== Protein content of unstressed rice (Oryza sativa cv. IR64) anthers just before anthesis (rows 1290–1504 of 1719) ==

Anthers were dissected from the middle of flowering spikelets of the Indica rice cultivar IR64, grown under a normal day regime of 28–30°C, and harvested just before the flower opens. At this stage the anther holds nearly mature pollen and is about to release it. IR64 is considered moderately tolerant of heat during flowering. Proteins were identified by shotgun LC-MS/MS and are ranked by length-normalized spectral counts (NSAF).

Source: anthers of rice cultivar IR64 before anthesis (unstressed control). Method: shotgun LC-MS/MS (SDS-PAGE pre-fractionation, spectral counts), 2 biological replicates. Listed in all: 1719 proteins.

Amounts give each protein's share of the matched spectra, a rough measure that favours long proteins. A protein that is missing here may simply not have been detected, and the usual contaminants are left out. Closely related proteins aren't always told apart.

Gene or accession	Description	Abundance (ppm)
LOC_Os10g17454	RNA recognition motif containing protein, expressed	230
LOC_Os06g22070.1	mitochondrial glycoprotein, putative, expressed	230
WDL1	GDSL esterase/lipase WDL1	220
LOC_Os03g27290.1	cytochrome c oxidase subunit, putative, expressed	220
AGO4B	Protein argonaute 4B	220
LOC_Os11g42350	glutathione synthetase, chloroplast precursor, putative, expressed	220
LOC_Os01g74280.1	TGD2, putative, expressed	220
LOC_Os03g53860	periplasmic beta-glucosidase precursor, putative, expressed	190
LOC_Os06g07780.2	vesicle-associated membrane protein, putative, expressed	190
LOC_Os04g57350.1	EH domain-containing protein 1, putative, expressed	190
LOC_Os07g17330.1	B12D protein, putative, expressed	190
LOC_Os01g65380.1	patellin protein, putative, expressed	190
LOC_Os06g38550.1	expressed protein	190
LOC_Os04g02690.1	pattern formation protein EMB30, putative, expressed	190
Cht9	Chitinase 9	190
LOC_Os04g48400.1	HOTHEAD precursor, putative, expressed	190
LOC_Os06g30750.2	reticulon domain containing protein, putative, expressed	190
LOC_Os03g51250	adenylyl cyclase-associated protein, putative, expressed	190
LOC_Os09g32230.1	vignain precursor, putative, expressed	190
LOC_Os03g62110	nicotinate phosphoribosyltransferase family domain containing protein, expressed	190
LOC_Os12g25710	bifunctional aminoacyl-tRNA synthetase, putative, expressed	190
LOC_Os02g24134.1	Sec1 family transport protein, putative, expressed	190
LOC_Os04g14710.2	flavin-containing monooxygenase family protein, putative, expressed	190
LOC_Os04g39210.1	agmatine deiminase, putative, expressed	190
LOC_Os01g63010.1	universal stress protein domain containing protein, putative, expressed	190
LOC_Os03g59160	elongation factor P, putative, expressed	190
LOC_Os05g33260.2	1-5-phosphoribosyl-5-5-phosphoribosylaminomethylideneaminoimidazole-4-carboxamide isomerase, chloroplast precursor, putative, expressed	180
LOC_Os03g64080	retrotransposon protein, putative, Ty1-copia subclass, expressed	180
DHN1	Dehydrin DHN1	180
LOC_Os12g24080	HECT-domain domain containing protein, expressed	180
Os05g0361200	Ferrochelatase-2, chloroplastic	180
LOC_Os07g10500.1	cytochrome b-c1 complex subunit 7, putative, expressed	180
GDH1	Glutamate dehydrogenase 1, mitochondrial	180
LOC_Os02g54600.1	- STE kinases include homologs to sterile 7, sterile 11 and sterile 20 from yeast, expressed	180
GRXS1	Monothiol glutaredoxin-S1, mitochondrial	180
LOC_Os02g57290.1	cytochrome P450, putative, expressed	180
LOC_Os01g59340.2	dihydropyrimidinase, putative, expressed	180
LOC_Os04g57520.1	UBX domain-containing protein, putative, expressed	180
LOC_Os12g34018.1	ATP synthase protein YMF19, putative, expressed	180
LOC_Os10g27174.1	40S ribosomal protein S28, putative, expressed	180
SUT1	Sucrose transport protein SUT1	180
LOC_Os11g29780	plant-specific domain TIGR01627 family protein, expressed	180
LOC_Os03g53310	emp24/gp25L/p24 family protein, putative, expressed	180
LOC_Os10g34370	expressed protein	180
LOC_Os02g57690.1	kelch repeat protein, putative, expressed	180
LOC_Os10g25674	mps one binder kinase activator-like 1A, putative, expressed	180
LOC_Os08g27850.1	endothelial differentiation-related factor 1, putative, expressed	180
LOC_Os08g15040.1	ADP-ribosylation factor, putative, expressed	180
LOC_Os02g22090.1	pattern formation protein EMB30, putative, expressed	180
LOC_Os03g06740	glutathione reductase, putative, expressed	180
LOC_Os05g50840.1	mitochondrial carrier protein, putative, expressed	180
MFT1	Protein MOTHER of FT and TFL1 homolog 1	180
LOC_Os03g11960	copper/zinc superoxide dismutase, putative, expressed	180
LOC_Os03g11440	protein transport protein Sec61 subunit alpha, putative, expressed	180
LOC_Os08g06450.1	cytidylyltransferase domain containing protein, expressed	180
CLPB1	Chaperone protein ClpB1	180
LOC_Os02g52290.1	peptidyl-prolyl cis-trans isomerase, FKBP-type, putative, expressed	180
LOC_Os03g03450	anthranilate phosphoribosyltransferase, chloroplast precursor, putative, expressed	180
LOC_Os10g26390	Oxidoreductase family, NAD-binding Rossmann fold containing protein, expressed	180
LOC_Os02g07890.2	60S ribosomal protein L27a-3, putative, expressed	180
CPK6	Calcium-dependent protein kinase 6	180
LOC_Os03g11060	MFP1 attachment factor 1, putative, expressed	180
LOC_Os06g43640.2	Ser/Thr protein phosphatase family protein, putative, expressed	180
LOC_Os07g40580.1	eukaryotic translation initiation factor 5A, putative, expressed	180
LOC_Os07g41730.1	OsPOP16 - Putative Prolyl Oligopeptidase homologue, expressed	180
PIP1-1	Aquaporin PIP1-1	180
Os04g0650000	Oryzain alpha chain	180
LOC_Os02g02720.1	SNARE domain containing protein, putative, expressed	180
LOC_Os11g07922	short chain dehydrogenase/reductase protein, putative, expressed	180
FAH	Fumarylacetoacetase	180
Os03g0743400	Probable histone H2A variant 3	180
RPS20	Small ribosomal subunit protein uS10	180
LOC_Os01g03650.1	sufB/sufD domain containing protein, putative, expressed	180
LOC_Os01g55780.1	glycerophosphoryl diester phosphodiesterase family protein, putative, expressed	180
LOC_Os01g70090.1	enoyl-CoA hydratase/isomerase family protein, putative, expressed	180
LOC_Os02g01450.1	expressed protein	180
LOC_Os09g32526.1	peptidyl-prolyl cis-trans isomerase, FKBP-type, putative, expressed	180
LOC_Os04g01240.1	serine-type peptidase, putative, expressed	180
LOC_Os05g06500.1	universal stress protein domain containing protein, putative, expressed	180
LOC_Os05g32230.1	expressed protein	180
LOC_Os07g04840.1	PsbP, putative, expressed	180
LOC_Os07g09330.1	inositol-1-monophosphatase, putative, expressed	180
LOC_Os01g45530.1	single-stranded DNA-binding protein, putative, expressed	180
LOC_Os01g13080.1	60S acidic ribosomal protein, putative, expressed	180
LOC_Os04g16770.1	photosynthetic reaction center protein, putative, expressed	180
ROMT-15	Tricin synthase 1	180
LOC_Os09g32968.2	emp24/gp25L/p24 family protein, putative, expressed	180
LOC_Os03g19280.1	argininosuccinate lyase, putative, expressed	180
LOC_Os07g10490.1	zeta-carotene desaturase, chloroplast/chromoplast precursor, putative, expressed	180
LOC_Os06g01490.1	monocopper oxidase, putative, expressed	180
LOC_Os05g05950.1	TOC159, putative, expressed	180
LOC_Os01g60440.1	HEAT repeat family protein, putative, expressed	180
VDAC2	Mitochondrial outer membrane protein porin 2	180
LOC_Os04g41300.1	ribosome recycling factor, putative, expressed	180
LOC_Os02g46990.1	AAA-type ATPase family protein, putative, expressed	180
LOC_Os02g10920.4	zinc finger family protein, putative, expressed	180
LOC_Os01g65560.1	snRK1-interacting protein 1, putative, expressed	180
HEMC	Porphobilinogen deaminase, chloroplastic	180
LOC_Os02g36340.2	riboflavin biosynthesis protein ribAB, chloroplast precursor, putative, expressed	180
MSRA2-1	Peptide methionine sulfoxide reductase A2-1	180
LOC_Os03g56670	photosystem I reaction center subunit III, chloroplast precursor, putative, expressed	180
COPZ2	Coatomer subunit zeta-2	180
SG12	Large ribosomal subunit protein uL16y	180
LOC_Os03g17270	expressed protein	180
LOC_Os06g06290.1	GDSL-like lipase/acylhydrolase, putative, expressed	180
LOC_Os07g48160.1	alpha-galactosidase precursor, putative, expressed	180
Os06g0152100	Profilin LP04	180
LOC_Os01g57570.1	NADPH-dependent FMN reductase domain containing protein, expressed	180
LOC_Os07g10590.1	transporter family protein, putative, expressed	180
LOC_Os12g32240	eukaryotic translation initiation factor 5A, putative, expressed	180
LOC_Os12g05650	ACT domain containing protein, expressed	180
LOC_Os08g01930.1	KH domain-containing protein, putative, expressed	180
RAC6	Rac-like GTP-binding protein 6	180
LOC_Os10g35490	hydrolase, alpha/beta fold family domain containing protein, expressed	180
LOC_Os08g19850.1	threonyl-tRNA synthetase, mitochondrial precursor, putative, expressed	180
LOC_Os11g26860	serine hydroxymethyltransferase, mitochondrial precursor, putative, expressed	180
LOC_Os01g40650.1	expressed protein	180
LOC_Os01g53910.1	dehydrogenase, putative, expressed	180
LOC_Os02g43594.3	MSP domain containing protein, putative, expressed	180
LOC_Os02g30460.1	uncharacterized protein MJ0304, putative, expressed	180
ERDJ3B	DnaJ protein ERDJ3B	180
LOC_Os06g45150.1	pollen allergen, putative, expressed	180
OSK1	Serine/threonine protein kinase OSK1	180
LOC_Os01g16970.3	glucosidase II beta subunit-like domain containing protein, expressed	180
LOC_Os05g14194.1	glyoxalase family protein, putative, expressed	180
RPL7A-1	Large ribosomal subunit protein eL8z	180
LOC_Os02g04320.2	WD domain, G-beta repeat domain containing protein, expressed	180
SYP132	Syntaxin-132	180
LOC_Os03g10940	casein kinase II subunit alpha-2, putative, expressed	180
LOC_Os03g30130	phospholipase C, putative, expressed	180
LOC_Os03g08360	3-ketoacyl-CoA synthase 10, putative, expressed	180
LOC_Os03g53270	stem-specific protein TSJT1, putative, expressed	180
LOC_Os03g59610	oxidoreductase, short chain dehydrogenase/reductase family protein, putative, expressed	180
LOC_Os03g60780	armadillo/beta-catenin-like repeat containing protein, expressed	180
LOC_Os07g16040.1	erythronate-4-phosphate dehydrogenase domain containing protein, expressed	180
LOC_Os02g01070.1	FG-GAP repeat-containing protein, putative, expressed	180
LOC_Os07g37240.1	chlorophyll A-B binding protein, putative, expressed	180
LOC_Os07g38560.1	adenylyl-sulfate kinase, putative, expressed	180
LOC_Os09g36800.1	3-dehydroquinate synthase, putative, expressed	180
LOC_Os12g07260	PPR repeat domain containing protein, putative, expressed	180
LOC_Os07g08960.1	RNA recognition motif containing protein, expressed	180
LOC_Os04g38390.1	wound/stress protein, putative, expressed	180
LOC_Os04g20420.1	DNA binding protein, putative, expressed	180
LOC_Os01g47690.1	metallo-beta-lactamase family protein, putative, expressed	180
PAD1	Proteasome subunit alpha type-7-B	180
ADC2	Arginine decarboxylase 2	180
ACBP6	Acyl-CoA-binding domain-containing protein 6	180
LOC_Os12g22030	serine hydroxymethyltransferase, mitochondrial precursor, putative, expressed	180
LOC_Os02g51100.1	arsenical pump-driving ATPase, putative, expressed	180
LOC_Os02g35950.1	RNA recognition motif containing protein, putative, expressed	180
LOC_Os03g27320	steroid binding protein, putative, expressed	180
Os12g0183300	3'(2'),5'-bisphosphate nucleotidase	180
RPN2	Dolichyl-diphosphooligosaccharide--protein glycosyltransferase subunit 2	180
LOC_Os04g16874.1	photosystem II 44 kDa reaction center protein, putative, expressed	180
BIP131	Proton pump-interactor BIP131	180
LOC_Os06g45160.1	pollen allergen, putative, expressed	180
LOC_Os06g19660.2	WD domain, G-beta repeat domain containing protein, expressed	180
LOC_Os01g14830.1	ribosomal protein L3, putative, expressed	180
LOC_Os03g62620	late embryogenesis abundant protein, putative, expressed	180
LOC_Os02g14059.1	ribosomal protein L5, putative, expressed	180
DAPF	Diaminopimelate epimerase, chloroplastic	180
LOC_Os03g04260	glutathione S-transferase, putative, expressed	180
SDH5	Succinate dehydrogenase subunit 5, mitochondrial	180
LOC_Os05g08480.1	cytokinin-O-glucosyltransferase 1, putative, expressed	180
LOC_Os01g10820.1	ribosomal protein L5, putative, expressed	180
LOC_Os08g43170.1	hydroxymethylglutaryl-CoA synthase, putative, expressed	180
LOC_Os01g62870.1	oxidoreductase, aldo/keto reductase family protein, putative, expressed	180
LOC_Os03g48260	expressed protein	180
LOC_Os07g47510.1	stress-related protein, putative, expressed	180
LOC_Os08g39550.1	polygalacturonase inhibitor 2 precursor, putative, expressed	180
LOC_Os06g04380.1	aminomethyltransferase, putative, expressed	180
LOC_Os12g07110	acyl-CoA synthetase protein, putative, expressed	180
LOC_Os02g41470.1	tRNA synthetases class II domain containing protein, expressed	180
LOC_Os03g05710	acetyltransferase, GNAT family, putative, expressed	180
LOC_Os11g08918.1	expressed protein	180
COMT	Flavone 3'-O-methyltransferase 1	180
Os05g0117600	E3 UFM1-protein ligase 1 homolog	180
LOC_Os02g01110.1	translation initiation factor IF-3, putative, expressed	180
LOC_Os02g11130.1	cytokinin-O-glucosyltransferase 3, putative, expressed	180
LOC_Os02g43930.2	chaperone protein dnaJ, putative, expressed	180
PP2A3	Serine/threonine-protein phosphatase PP2A-3 catalytic subunit	180
LOC_Os07g39270.1	polyprenyl synthetase, putative, expressed	180
LOC_Os04g56290.2	aldose 1-epimerase, putative, expressed	180
LOC_Os07g32460.1	src homology-3 domain protein 3, putative, expressed	180
LOC_Os02g56110.2	AP-1 complex subunit gamma-1, putative, expressed	180
LOC_Os08g37444.4	signal recognition particle receptor, putative, expressed	180
LOC_Os04g13470.1	expressed protein	180
LOC_Os05g51490.2	SIT4 phosphatase-associated protein domain containing protein, expressed	180
LOC_Os01g24690.3	60S ribosomal protein L23A, putative, expressed	180
LOC_Os06g01500.3	IQ calmodulin-binding motif family protein, putative, expressed	180
LOC_Os08g04180.1	tryptophan synthase beta chain 1, putative, expressed	180
LOC_Os12g17310	prefoldin, putative, expressed	180
LOC_Os03g05450	expressed protein	180
LOC_Os03g01900	40S ribosomal protein S17, putative, expressed	180
LOC_Os03g23950	adapitin protein, putative, expressed	180
LOC_Os03g15120	imidazole glycerol phosphate synthase hisHF, chloroplast precursor, putative, expressed	180
LOC_Os11g38860	methyltransferase, putative, expressed	180
LOC_Os09g33800.2	arabinogalactan protein, putative, expressed	180
NAP1;2	Nucleosome assembly protein 1;2	180
LOC_Os09g28050.2	asparate aminotransferase, putative, expressed	180
Os08g0117200	Small ribosomal subunit protein uS15z	180
LOC_Os07g46480.1	eukaryotic aspartyl protease domain containing protein, expressed	180
Os02g0805200	Proliferating cell nuclear antigen	180
Os07g0577700	Succinate--CoA ligase [ADP-forming] subunit alpha, mitochondrial	180
LOC_Os05g08990.1	glutaminyl-tRNA synthetase, putative, expressed	180
LOC_Os01g64090.1	L1P family of ribosomal proteins domain containing protein, expressed	180
ACA8	Probable calcium-transporting ATPase 8, plasma membrane-type	180
Os03g0586800	Lysine--tRNA ligase	180
LOC_Os06g06250.2	GDSL-like lipase/acylhydrolase, putative, expressed	180
LOC_Os07g43820.1	glycosyl hydrolase, putative, expressed	180
LOC_Os01g43030.1	tetratricopeptide repeat domain containing protein, expressed	180
LOC_Os05g14750.1	- ACG kinases include homologs to PKA, PKG and PKC, expressed	180
LOC_Os07g07550.1	galactose-1-phosphate uridyl transferase, putative, expressed	180
LOC_Os01g56600.1	signal recognition particle 54 kDa protein, putative, expressed	180
LOC_Os05g41180.1	peptidase, T1 family, putative, expressed	180